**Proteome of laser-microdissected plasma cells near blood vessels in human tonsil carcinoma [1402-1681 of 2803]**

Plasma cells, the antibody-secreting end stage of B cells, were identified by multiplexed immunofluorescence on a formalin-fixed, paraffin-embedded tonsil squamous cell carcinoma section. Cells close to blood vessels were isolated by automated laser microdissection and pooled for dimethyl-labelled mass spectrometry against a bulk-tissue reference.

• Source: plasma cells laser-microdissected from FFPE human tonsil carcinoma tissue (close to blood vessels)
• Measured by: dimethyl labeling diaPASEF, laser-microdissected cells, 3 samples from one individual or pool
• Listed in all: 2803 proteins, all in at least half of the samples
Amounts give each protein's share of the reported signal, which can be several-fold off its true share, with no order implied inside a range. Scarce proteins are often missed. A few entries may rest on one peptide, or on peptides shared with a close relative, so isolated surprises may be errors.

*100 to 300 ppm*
ACLY [P53396]; AGL [P35573]; AIMP1 [Q12904]; AKR1B10 [O60218]; ALDH1L1 [O75891]; ALDH2 [P05091]; ALDH7A1 [P49419]; AMPD2 [Q01433]; ANP32A [P39687]; AP2A2 [O94973]; AP3B1 [O00203]; AP3S1 [Q92572]; APOBEC3G [Q9HC16]; ARFGAP3 [Q9NP61]; ARHGAP18 [Q8N392]; ARHGEF1 [Q92888]; ARID1B [Q8NFD5]; ARMC1 [Q9NVT9]; ATP1B1 [P05026]; ATP2B4 [P23634]; ATP6V1C1 [P21283]; BASP1 [P80723]; BCAP31 [P51572]; BIN2 [Q9UBW5]; BRIX1 [Q8TDN6]; CAD [P27708]; CAND1 [Q86VP6].
CAPRIN1 [Q14444]; CAPZA2 [P47755]; CCDC12 [Q8WUD4]; CD151 [P48509]; CHD4 [Q14839]; CLINT1 [Q14677]; CMTR1 [Q8N1G2]; CNOT9 [Q92600]; COPE [O14579]; COPS4 [Q9BT78]; CPSF1 [Q10570]; CPSF2 [Q9P2I0]; CPT1A [P50416]; CRKL [P46109]; CRYZ [Q08257]; CSE1L [P55060]; CSRP2 [Q16527]; CTBP2 [P56545]; CTNNBL1 [Q8WYA6]; CUL5 [Q93034]; CUX1 [P39880]; CYB5A [P00167]; CYCS [P99999]; CYFIP1 [Q7L576]; CYP51A1 [Q16850]; CYTH1 [Q15438]; DCN [P07585].
DDX23 [Q9BUQ8]; DKC1 [O60832]; DLD [P09622]; DNAJC10 [Q8IXB1]; DNASE2 [O00115]; DOCK9 [Q9BZ29]; DRG1 [Q9Y295]; DSG2 [Q14126]; DTYMK [P23919]; ECHDC1 [Q9NTX5]; ECPAS [Q5VYK3]; EDC4 [Q6P2E9]; EIF2AK2 [P19525]; EIF3H [O15372]; EIF3J [O75822]; EIF3L [Q9Y262]; EIF4A2 [Q14240]; EIF4G3 [O43432]; ELMO1 [Q92556]; EPB41L2 [O43491]; ERC1 [Q8IUD2]; ERLEC1 [Q96DZ1]; ESYT1 [Q9BSJ8]; ETV6 [P41212]; EXOSC10 [Q01780]; FADD [Q13158]; FBLN2 [P98095].
FEN1 [P39748]; FGL2 [Q14314]; FIP1L1 [Q6UN15]; FIS1 [Q9Y3D6]; FKBP15 [Q5T1M5]; FLAD1 [Q8NFF5]; FSCN1 [Q16658]; FUBP3 [Q96I24]; FXR1 [P51114]; GAA [P10253]; GART [P22102]; GBE1 [Q04446]; GBP1 [P32455]; GCLC [P48506]; GCN1 [Q92616]; GET4 [Q7L5D6]; GNPDA1 [P46926]; GRHPR [Q9UBQ7]; GSDMD [P57764]; GYS1 [P13807]; H1-5 [P16401]; H2AC11/H2AC7/H2AC20/… [P0C0S8]; HEBP2 [Q9Y5Z4]; HEXIM1 [O94992]; HMGB3 [O15347]; HOOK3 [Q86VS8]; HPRT1 [P00492].
HS1BP3 [Q53T59]; HSPA2 [P54652]; HTRA2 [O43464]; IGLV8-61 [A0A075B6I0]; IQGAP3 [Q86VI3]; IST1 [P53990]; ITGAL [P20701]; ITPA [Q9BY32]; JUP [P14923]; KIF2A [O00139]; KIF5B [P33176]; KRTCAP2 [Q8N6L1]; LAMA5 [O15230]; LARP7 [Q4G0J3]; LCK [P06239]; LETM1 [O95202]; LGALS3 [P17931]; LONP1 [P36776]; LRBA [P50851]; LRPPRC [P42704]; LXN [Q9BS40]; MAGED2 [Q9UNF1]; MAN1A1 [P33908]; MANF [P55145]; MAP1S [Q66K74]; MARK2 [Q7KZI7]; MCM3 [P25205].
MCM4 [P33991]; MCM5 [P33992]; MCM6 [Q14566]; MECP2 [P51608]; MIA3 [Q5JRA6]; MSH6 [P52701]; MX2 [P20592]; MYG1 [Q9HB07]; MYH11 [P35749]; MYOM1 [P52179]; NADK2 [Q4G0N4]; NCF4 [Q15080]; NDUFS8 [O00217]; NEDD8 [Q15843]; NELFB [Q8WX92]; NNT [Q13423]; NOC2L [Q9Y3T9]; NPLOC4 [Q8TAT6]; NT5C2 [P49902]; NT5C3A [Q9H0P0]; NUDCD2 [Q8WVJ2]; NUFIP2 [Q7Z417]; NUP153 [P49790]; NUP62 [P37198]; OAS2 [P29728]; OAS3 [Q9Y6K5]; OGFOD3 [Q6PK18].
OGT [O15294]; OLA1 [Q9NTK5]; OLFML1 [Q6UWY5]; PACSIN3 [Q9UKS6]; PAICS [P22234]; PAPSS1 [O43252]; PARVA [Q9NVD7]; PDCD11 [Q14690]; PDIA5 [Q14554]; PDLIM3 [Q53GG5]; PEA15 [Q15121]; PFAS [O15067]; PHIP [Q8WWQ0]; PKP4 [Q99569]; PLD3 [Q8IV08]; PMPCB [O75439]; PNKP [Q96T60]; POR [P16435]; PPM1G [O15355]; PPP2R1A [P30153]; PPP3CA [Q08209]; PPP5C [P53041]; PRELP [P51888]; PROM2 [Q8N271]; PRPF38A [Q8NAV1]; PRPSAP1 [Q14558]; PRPSAP2 [O60256].
PSAP [P07602]; PSAT1 [Q9Y617]; PSMA6 [P60900]; PSMC1 [P62191]; PSMC5 [P62195]; PSME3 [P61289]; PTER [Q96BW5]; RAD21 [O60216]; RAD23B [P54727]; RALGAPA1 [Q6GYQ0]; RBBP6 [Q7Z6E9]; RBM12 [Q9NTZ6]; RCC1 [P18754]; RECQL [P46063]; RFC2 [P35250]; RHOG [P84095]; RIGI [O95786]; RNF213 [Q63HN8]; ROCK1 [Q13464]; RP2 [O75695]; RPL32 [P62910]; S100P [P25815]; SAMM50 [Q9Y512]; SARNP [P82979]; SART3 [Q15020]; SCIN [Q9Y6U3]; SDC4 [P31431].
SELENBP1 [Q13228]; SELENOS [Q9BQE4]; SEPHS1 [P49903]; SERPINA7 [P05543]; SF3B2 [Q13435]; SGTA [O43765]; SH3BGRL [O75368]; SH3GLB2 [Q9NR46]; SLC25A24 [Q6NUK1]; SLC35F6 [Q8N357]; SLFN5 [Q08AF3]; SLK [Q9H2G2]; SMARCD2 [Q92925]; SMC1A [Q14683]; SMC3 [Q9UQE7]; SMCHD1 [A6NHR9]; SNRPD2 [P62316]; SNX5 [Q9Y5X3]; SON [P18583]; SORD [Q00796]; SP100 [P23497]; SPN [P16150]; SRP14 [P37108]; SRP68 [Q9UHB9]; SRSF4 [Q08170]; SRSF6 [Q13247]; SSRP1 [Q08945].
STAT5A [P42229]; STIM1 [Q13586]; STK4 [Q13043]; STRAP [Q9Y3F4]; STT3B [Q8TCJ2]; STXBP2 [Q15833]; SUGT1 [Q9Y2Z0]; SUN1 [O94901]; SUPT16H [Q9Y5B9]; SYNE2 [Q8WXH0]; TBC1D15 [Q8TC07]; TBL3 [Q12788]; TEX30 [Q5JUR7]; THOC3 [Q96J01]; TIMM44 [O43615]; TJP2 [Q9UDY2]; TKFC [Q3LXA3]; TOP2B [Q02880]; TPR [P12270]; TRMT1 [Q9NXH9]; TRMT10C [Q7L0Y3]; TSG101 [Q99816]; TTC9 [Q92623]; TWF1 [Q12792]; TXNRD1 [Q16881]; UBQLN1 [Q9UMX0]; UFL1 [O94874].
UMPS [P11172]; UQCRC1 [P31930]; URB2 [Q14146]; USP39 [Q53GS9]; VAV1 [P15498]; WDR12 [Q9GZL7]; WDR18 [Q9BV38]; WRNIP1 [Q96S55]; XPO7 [Q9UIA9]; ZC3H11A [O75152].